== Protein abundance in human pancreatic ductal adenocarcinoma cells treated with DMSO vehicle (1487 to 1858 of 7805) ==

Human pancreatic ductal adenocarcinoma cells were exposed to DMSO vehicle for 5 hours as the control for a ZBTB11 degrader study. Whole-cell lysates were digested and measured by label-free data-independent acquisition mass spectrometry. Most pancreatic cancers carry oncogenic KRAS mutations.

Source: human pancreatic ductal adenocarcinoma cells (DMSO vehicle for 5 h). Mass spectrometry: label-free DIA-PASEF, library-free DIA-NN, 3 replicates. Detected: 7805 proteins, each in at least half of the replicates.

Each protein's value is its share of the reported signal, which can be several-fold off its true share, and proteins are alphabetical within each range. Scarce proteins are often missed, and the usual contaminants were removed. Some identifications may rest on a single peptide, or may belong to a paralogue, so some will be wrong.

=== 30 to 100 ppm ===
AAAS; AARSD1; AASDHPPT; ABCD3; ABI1; ABRAXAS2; ACACA; ACAD11; ACBD3.
ACSF3; ADAM9; ADNP; AGK; AGPAT2; AKAP12; AKR1A1; ALDH16A1; ANK1.
ANKHD1; ANXA7; AP1G1; AP1M1; AP1S1; AP3B1; AP3M1; APOBEC3B; ARHGAP12.
ARL1; ARL2; ARL2BP; ASPH; ATP13A1; ATP5MK; ATP6V0A1; ATP6V0D1; ATP6V1G1.
BAZ1B; BCL10; BCS1L; BLVRB; BMS1; BPNT1; BTF3L4; BYSL; CAB39.
CAST; CBS; CBX5; CDC5L; CEBPB; CELF1; CFAP20; CHERP; CHMP1A.
CHMP5; CHP1; CIAO1; CISD2; CLINT1; CLIP1; CLPTM1L; COPE; COPG2.
COPS7A; COQ8A; COX20; CPT2; CRAT; CRK; CSNK2A1; CTBP2; CUL4B.
CYP51A1; DAD1; DBT; DCTN4; DCTPP1; DDX10; DDX31; DDX54; DERL1.
DHCR24; DHODH; DHX30; DHX37; DNAJA2; DNAJB11; DNM2; DRG1; DYNC1LI1.
DYNLL1; ECI2; EGFR; EIF1; EIF2A; EIF2B5; EIF2S3B; EIF3I; EIF3M.
EIF4G3; ELAC2; ELP1; ELP5; ENAH; ENDOG; ENGASE; ENO3; EPB41L2.
EPDR1; ERC1; ERGIC3; ETHE1; EXOSC10; EXOSC4; FAM50A; FAM98A; FIP1L1.
FLOT2; FMNL2; GADD45GIP1; GALNT2; GAR1; GBE1; GCSH; GEMIN4; GFPT1.
GIPC1; GIT1; GLG1; GLRX5; GNB1; GPX4; GTPBP6; GYG1; H1-0.
HARS2; HBS1L; HEATR3; HEBP1; HEXA; HNRNPUL1; HSD17B7; HSDL1; HTATSF1.
IDI1; IFITM3; IKBIP; ILK; IMP3; IMP4; IMPA1; INF2; ISOC1.
ISY1; ITGA6; ITGB4; IVD; KDM1A; KIF7; KLC1; KLC2; KPNA3.
LNPEP; LPCAT1; LPCAT3; LRRC40; LSM8; LSS; MACROD1; MAGOH; MANF.
MEAF6; MEN1; MGAT2; MMS19; MPST; MRPL15; MRPL19; MRPL20; MRPL34.
MRPL41; MRPL43; MRPL44; MRPL45; MRPL46; MRPS11; MRPS25; MRPS26; MRPS28.
MRPS30; MS4A18; MTA3; MTX2; MYL3; NAA10; NACC1; NCBP3; NCOA5.
NCSTN; NDUFA11; NDUFA12; NDUFA13; NDUFB6; NES; NHLRC2; NHP2; NIFK.
NIP7; NKAP; NLN; NMT2; NOB1; NOC3L; NOL7; NOL9; NOP16.
NPC1; NPLOC4; NQO2; NRBP1; NRDC; NSDHL; NSUN4; NT5DC1; NUBP2.
NUDCD1; NUDT1; NUDT16; NUDT3; NUMA1; NUP214; NUP35; NUP54; NUP85.
NVL; OSBP; OSBPL3; P3H4; PAIP1; PAM16; PBXIP1; PDF; PDHX.
PDPR; PEPD; PFDN4; PGRMC2; PM20D2; PMM2; PNPLA6; POLR2B; POLR2I.
PPA2; PPCS; PPIE; PPIP5K2; PPME1; PPP2R5D; PPP5C; PRKAR1A; PRP4K.
PRPF31; PRPSAP1; PRRC2A; PSMD8; PSMD9; PTDSS1; PTER; PTGR3; PTPN1.
PUM1; PUS1; QSOX2; RAB22A; RAB3GAP2; RABIF; RAE1; RANBP2; RAVER1.
RBM12B; RBM28; RBM34; RHOT2; RNMT; RO60; RPA2; RPAP3; RPF1.
RPP30; RPS15; RPS19BP1; RPS21; RPTOR; RRP9; RUFY1; S100A16; SCARB1.
SCCPDH; SCO1; SCP2; SDF4; SEC62; SEPHS1; SF3A2; SF3B5; SF3B6.
SHMT1; SLC12A2; SLC25A13; SLC29A1; SLC39A14; SLX9; SMARCA1; SMC2; SPCS2.
SPTLC1; SQOR; SQSTM1; SRC; SRGN; SRP54; SRP72; SRRT; SRSF10.
STRN3; STX6; SYAP1; TASOR2; TBCD; TBCE; TBL1XR1; TBRG4; TECR.
TFG; THOC3; THOP1; TKFC; TMED5; TNFRSF10B; TNS3; TOP2B; TP53.
TP63; TPT1; TRAPPC3; TRIP13; TRUB1; TWF1; UBA6; UBAP2L; UBTF.
UBXN7; UFL1; UGDH; UQCRQ; UROD; UTP14A; UTP25; UTP4; VAMP3.
VPS25; WNK1; XRCC1; YKT6; YTHDC1; YTHDF2; ZC3H11A; ZC3H14; ZC3H15.
ZMPSTE24; ZMYM4; ZNF638.